Title: FXYD7 (FXYD domain-containing ion transport regulator), Macaca mulatta

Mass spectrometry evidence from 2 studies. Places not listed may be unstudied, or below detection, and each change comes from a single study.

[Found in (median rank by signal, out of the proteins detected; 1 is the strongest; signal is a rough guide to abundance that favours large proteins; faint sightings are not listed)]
- superior temporal gyrus [#400 of 6000 (1 study)]
- hypothalamus [#500 of 6100 (1 study)]
- frontal pole [#520 of 6000 (1 study)]
- primary visual cortex [#440 of 1200 (1 study)]
- entorhinal cortex [#500 of 1300 (1 study)]